# Pantothenate kinase CAB1 (CAB1), Saccharomyces cerevisiae [Q04430]

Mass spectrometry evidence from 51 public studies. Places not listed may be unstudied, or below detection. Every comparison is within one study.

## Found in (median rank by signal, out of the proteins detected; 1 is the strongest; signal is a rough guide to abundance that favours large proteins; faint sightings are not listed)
- cultured cells | #1600 of 3600 (49 studies, middle half 1300 to 1900)

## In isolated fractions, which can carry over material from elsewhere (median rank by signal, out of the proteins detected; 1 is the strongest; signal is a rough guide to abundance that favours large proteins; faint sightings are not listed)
- cultured cells, cytosol | #240 of 2600 (1 study)
- cultured cells, 24,000 g pellet | #730 of 3400 (1 study)
- cultured cells, 78,000 g pellet | #770 of 2800 (1 study)
- cultured cells, 12,000 g pellet | #880 of 3600 (1 study)
- cultured cells, 3,000 g pellet | #940 of 3900 (1 study)
- cultured cells, nucleus | #900 of 3300 (1 study)
- cultured cells, 1,000 g pellet | #1000 of 3900 (1 study)
- cultured cells, 6,000 g pellet | #1100 of 4000 (1 study)

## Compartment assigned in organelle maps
- cytosol | yeast cells

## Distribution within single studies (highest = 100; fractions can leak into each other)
- fractions of cultured cells: whole 100, ER membranes, Rtn1 immunoisolation 30, carbonate-washed membranes 24, crude membranes 22
- fractions of cultured cells: cytosol 100, 3,000 g pellet 23, 1,000 g pellet 19, 6,000 g pellet 16, down to 78,000 g pellet 3

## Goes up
- desiccated and rehydrated soluble fraction vs total lysate [clarified lysate of Saccharomyces cerevisiae BY4742 cells from log-phase culture]: 1.7× (n=3)

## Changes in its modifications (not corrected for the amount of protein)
- S262 phosphorylation (Q04430): rapamycin for 1 h vs untreated, in npr1 deletion cells [Saccharomyces cerevisiae cells grown in synthetic dextrose complete medium]: 4.3× higher (n=3)
- S262 phosphorylation (Q04430): nitrogen starvation vs exponential growth, wild type [Saccharomyces cerevisiae wild-type cells grown in synthetic dextrose complete medium]: 4.5× higher (n=6)
- S265 phosphorylation (Q04430): rapamycin for 1 h vs untreated, in npr1 deletion cells [Saccharomyces cerevisiae cells grown in synthetic dextrose complete medium]: 1.6× higher (n=3)